Homo sapiens PLCB2 (1-phosphatidylinositol 4,5-bisphosphate phosphodiesterase beta-2) [Q00722]

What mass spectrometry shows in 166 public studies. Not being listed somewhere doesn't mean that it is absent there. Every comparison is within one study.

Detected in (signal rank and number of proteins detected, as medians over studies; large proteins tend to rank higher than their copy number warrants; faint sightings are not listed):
THP-1 macrophages (Homo sapiens with Vaccinia virus)	rank 460 of 7200 (1 study)
TEX cells	rank 480 of 6800 (1 study)
SKM-1 cells	rank 720 of 6000 (1 study)
neutrophils	rank 620 of 3100 (4 studies, 300 to 1700)
peripheral blood mononuclear cells	rank 920 of 5900 (5 studies, 830 to 2600)
intermediate monocytes	rank 780 of 4100 (1 study)
iPSC-derived microglia	rank 850 of 4800 (4 studies, 180 to 1300)
NB4 cells	rank 810 of 3800 (1 study)
CD34+ hematopoietic stem/progenitor cells	rank 1100 of 7000 (1 study)
iPSC-derived macrophages	rank 960 of 4500 (4 studies, 500 to 1600)
pleura	rank 1100 of 5500 (1 study)
blood platelets	rank 830 of 3200 (3 studies, 400 to 900)
ME-1 cells	rank 1200 of 5800 (1 study)
monocytes	rank 850 of 3000 (3 studies, 730 to 1300)
blood neutrophils	rank 920 of 3500 (10 studies, middle half 820 to 1000)
THP-1 macrophages	rank 1100 of 4800 (9 studies, middle half 770 to 1300)
MUTZ-3 cells	rank 1000 of 4200 (1 study)
SET-2 cells	rank 1200 of 5900 (1 study)
AML blasts	rank 1200 of 5800 (2 studies, 810 to 1700)
KG-1 cells	rank 1300 of 6000 (1 study)
UT-7 cells	rank 1300 of 5900 (1 study)
KG-1a cells	rank 1300 of 6000 (1 study)
HEL92.1.7 cells	rank 1300 of 5800 (1 study)
microglia	rank 1500 of 7200 (1 study)
memory T cells	rank 1300 of 5500 (1 study)
platelets	rank 1100 of 3500 (5 studies, 890 to 2100)
monocyte-derived mature dendritic cells (Homo sapiens with Human alphaherpesvirus 1)	rank 1200 of 3900 (1 study)
mature monocyte-derived dendritic cells (Homo sapiens with human herpesvirus 1)	rank 1200 of 3800 (1 study)
mature monocyte-derived dendritic cells	rank 1200 of 3800 (1 study)
mature monocyte-derived dendritic cells (Homo sapiens with human herpesvirus 2)	rank 1200 of 3800 (1 study)
monocyte-derived macrophages	rank 1200 of 3900 (10 studies, middle half 610 to 1700)
PLB-985 cells	rank 1600 of 5900 (1 study)
OCI-AML5 cells	rank 1600 of 5900 (1 study)
monocyte-derived mature dendritic cells	rank 1300 of 3900 (1 study)
monocyte-derived mature dendritic cells (Homo sapiens with Human alphaherpesvirus 2)	rank 1300 of 3900 (1 study)
macrophages	rank 1300 of 3900 (1 study)
Mono-Mac-6 cells	rank 1800 of 6000 (1 study)
sputum	rank 1200 of 2600 (1 study)
leukemic stem/progenitor cells	rank 2100 of 7800 (1 study)
skin mast cells	rank 1300 of 2900 (1 study)
peripheral blood leukocytes	rank 1600 of 4100 (1 study)
adipose tissue mast cells	rank 1300 of 3000 (1 study)
naive T cells	rank 1800 of 5400 (1 study)
AML cells	rank 1900 of 5800 (4 studies, 1400 to 2800)
OCI-AML3 cells	rank 1700 of 4300 (3 studies, 1300 to 2000)
OCI-AML2 cells	rank 1900 of 5200 (2 studies, 1800 to 2000)
low-density neutrophils	rank 1500 of 3200 (1 study)
CD4+CCR6+ T cells	rank 1900 of 5000 (1 study)
skin-derived mast cells	rank 1700 of 4100 (1 study)
U937 cells	rank 2000 of 5400 (6 studies, 630 to 2600)
MEG-01 cells	rank 2300 of 7300 (2 studies, 1500 to 3100)
MM6 cells	rank 2100 of 5900 (1 study)
mobilized peripheral blood CD34+ cells	rank 2500 of 8300 (1 study)
peripheral blood AML blasts	rank 2100 of 5500 (1 study)
tumor-associated macrophages	rank 1900 of 4700 (2 studies, 790 to 3100)
carotid atherosclerotic plaque	rank 1900 of 4400 (1 study)
bronchoalveolar lavage fluid	rank 1700 of 3200 (2 studies, 950 to 2400)
SK-HEP-1 cells	rank 1800 of 3600 (1 study)
CD8+ T cells	rank 1400 of 2100 (1 study)
peripheral blood leukemia cells	rank 2300 of 5600 (3 studies, 2300 to 2400)
bone marrow	rank 2000 of 3800 (2 studies, 1200 to 2800)
THP-1 cells	rank 2300 of 5000 (16 studies, middle half 1700 to 3000)
pancreatic tumor	rank 2900 of 8200 (2 studies, 2800 to 3100)
bone marrow plasma cells	rank 2500 of 5900 (1 study)
MOLM-13 cells	rank 2500 of 5800 (3 studies, 2300 to 5200)
colorectal tumor	rank 3400 of 10000 (1 study)
MV4-11 cells	rank 2800 of 6700 (5 studies, 1700 to 3800)
EOL-1 cells	rank 2600 of 5900 (1 study)
SIG-M5 cells	rank 2600 of 5800 (1 study)
T2 cells	rank 2400 of 4700 (1 study)
HL-60 cells	rank 2600 of 5400 (3 studies, 2300 to 4100)
PL-21 cells	rank 2800 of 5700 (1 study)
CD34+ bone marrow cells	rank 2300 of 4100 (1 study)
Kasumi-1 cells	rank 2400 of 4200 (3 studies, 1700 to 3500)
vertebra	rank 2800 of 5700 (1 study)
head and neck squamous cell carcinoma tumor	rank 3600 of 9200 (1 study)
T cells	rank 2600 of 4800 (4 studies, 1200 to 3100)
lung	rank 3800 of 9800 (2 studies, 3700 to 3800)
U1 cells (Homo sapiens with Human immunodeficiency virus 1)	rank 3100 of 6400 (1 study)
KBM-7 cells	rank 3400 of 7500 (1 study)
HEL cells	rank 2900 of 5500 (1 study)
breast tumor	rank 3300 of 6700 (1 study)
SEM cells	rank 3700 of 8100 (1 study)
acute myeloid leukemia cells	rank 2700 of 4300 (1 study)
THP-1 cells (Homo sapiens with Semliki Forest virus)	rank 3000 of 4900 (1 study)
iPSC-derived endothelial cells	rank 3500 of 6700 (1 study)
pelvis	rank 3200 of 5400 (1 study)
adrenal gland	rank 3600 of 6900 (2 studies, 3200 to 4100)
metastatic pancreatic ductal adenocarcinoma tumor	rank 3800 of 7000 (1 study)
skull bone marrow	rank 3000 of 4300 (1 study)
heart left ventricle	rank 3400 of 5500 (1 study)
skull	rank 3400 of 5100 (1 study)
pelvis bone marrow	rank 3600 of 5500 (1 study)
iPSC-derived myoblasts	rank 3800 of 5700 (1 study)
RS4;11 cells	rank 3900 of 5800 (1 study)
synovial membrane	rank 4300 of 7000 (1 study)
ovarian tumor	rank 4400 of 7300 (1 study)
SK-MEL-28 cells	rank 5400 of 11000 (1 study)
U2OS cells	rank 4600 of 7600 (5 studies, 2600 to 6900)
CD8+ CAR-T cells	rank 4200 of 6400 (1 study)
LPS141 cells	rank 4300 of 6600 (1 study)
melanoma	rank 4700 of 7300 (1 study)
TT cells	rank 5200 of 8100 (1 study)
SK-N-BE(2) cells	rank 5200 of 7600 (1 study)
colon organoids	rank 5200 of 7500 (1 study)
induced pluripotent stem cells	rank 6300 of 9600 (1 study)
embryoid bodies	rank 6500 of 9500 (1 study)

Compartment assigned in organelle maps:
nucleus/chromatin	U2OS cells

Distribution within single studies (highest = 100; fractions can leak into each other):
haematopoietic and lymphoid cancer cell lines 100, thyroid cancer cells 42, bone cancer cell lines 39, esophagus cancer cell lines 27, down to endometrium cancer cell lines 18
CAL-51 cells 100, HCC1143 cells 22, T47D cells 15, HCC1419 cells 14, down to BT-20 cells 12
Kupffer cells 100
SKM-1 cells 100, ME-1 cells 57, SET-2 cells 54, KG-1 cells 48, down to NB4 cells 2
LPS141 cells 100, Jurkat cells 12
MOLM-16 cells 100, NOMO-1 cells 60, K562 cells 18

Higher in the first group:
large extracellular vesicles isolated from blood plasma of healthy adults; 7 days storage vs immediate processing, citrate tube: 9.5x (n=3)
surgically resected breast tissue from patients with triple-negative breast cancer; triple-negative breast tumor vs matched adjacent non-tumor tissue: 1.8x (n=9)
human HL-60 acute myeloid leukemia cells; venetoclax-azacitidine resistant subline vs parental: 1.8x (n=4)
human HL-60 clone 15 cells; sodium butyrate (0.5 mM, 5 days) vs undifferentiated: 1.8x (n=4)
human HL-60 clone 15 cells; sodium butyrate plus IL-5 (5 days) vs undifferentiated: 1.8x (n=4)
human SK-HEP-1 hepatocellular carcinoma cells; 3D culture vs 2D culture: 1.6x (n=4)
full-thickness skin biopsies from leg wounds of healthy older adults; 7 days after wounding vs 1 day after wounding: 1.4x (n=14)
formalin-fixed paraffin-embedded testis biopsies from men with azoospermia; Sertoli cell only syndrome vs obstructive azoospermia with normal spermatogenesis: 2.4x (n=9)
PMA-differentiated human THP-1 macrophages vs human THP-1 cells; PMA-differentiated M0 macrophages vs undifferentiated THP-1 monocytes: 6x (n=3)
human U1 promonocytic cells latently infected with HIV-1; prostratin vs untreated: 1.3x (n=3)

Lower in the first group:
primary B cells isolated from human peripheral blood and cultured; EBV infection (2 days) vs uninfected: 1.7x (n=3)
primary B cells isolated from human peripheral blood and cultured; EBV infection (4 days) vs uninfected: 1.8x (n=3)
primary B cells isolated from human peripheral blood and cultured; EBV infection (7 days) vs uninfected: 1.7x (n=3)
primary B cells isolated from human peripheral blood and cultured; EBV infection (14 days) vs uninfected: 1.6x (n=3)
primary B cells isolated from human peripheral blood and cultured; EBV infection (28 days) vs uninfected: 2.1x (n=3)
laser-microdissected epithelial cells from human fallopian tube lesions and high-grade serous carcinoma; invasive carcinoma vs FOXJ1-negative epithelium: 1.7x (n=6)
H9 human embryonic stem cells differentiating into induced neurons by NGN2 induction; day 6 vs day 0 of neuronal differentiation: 2.1x (n=2)
H9 human embryonic stem cells differentiating into induced neurons by NGN2 induction; day 8 vs day 0 of neuronal differentiation: 2.4x (n=2)
H9 human embryonic stem cells differentiating into induced neurons by NGN2 induction; day 10 vs day 0 of neuronal differentiation: 2.8x (n=2)
H9 human embryonic stem cells differentiating into induced neurons by NGN2 induction; day 12 vs day 0 of neuronal differentiation: 2.8x (n=2)
macrophages differentiated from human induced pluripotent stem cells; IFNγ plus LPS vs IL-4 (48 h): 1.8x (n=3)
human K562 leukemia cells; CDS2 knockout vs control sgRNA: 1.8x (n=4)
human K562 chronic myeloid leukemia cells and their imatinib-resistant derivative ImR; imatinib-resistant ImR vs parental K562, both drug-free: 2.3x (n=4)
early-stage non-small cell lung cancer tumours; large cell neuroendocrine carcinoma vs adenocarcinoma: 1.5x (n=10)
undifferentiated human THP-1 monocytic cells; 20 nm ammonium gold nanoparticles (15 µg/mL, 24 h) vs untreated: 1.7x (n=3)
PMA-differentiated human THP-1 macrophages; MVA infection (12 h) vs mock-infected (12 h): 1.3x (n=2)
PMA-differentiated human THP-1 macrophages; MVA infection with cytosine arabinoside (12 h) vs mock-infected (12 h): 1.3x (n=2)

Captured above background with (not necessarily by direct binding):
streptavidin pull-downs from human NB4 promyelocytic leukemia cells differentiated with ATRA for 7 days; BirA-KINDLIN3 vs wild type, both with biotin: 55x (n=3)

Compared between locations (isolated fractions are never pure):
Homo sapiens CD4+ T cells; nucleus vs cytosol, resting cells: 3.8x lower (n=3)
Homo sapiens CD4+ T cells; membrane/organelle fraction vs cytosol, resting cells: 2.6x lower (n=3)
Homo sapiens; monocytes vs CD8+ T cells: 2.8x higher (n=4)

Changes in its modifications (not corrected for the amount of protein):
S958 phosphorylation (Q00722): washed blood platelets from healthy adult volunteers; CRP-XL (10 µg/ml, 5 min) vs resting: 1.6x higher (n=5)
S958 phosphorylation (Q00722): human primary CD8+ T cells; prostaglandin E2 vs untreated: 2.2x higher (n=5)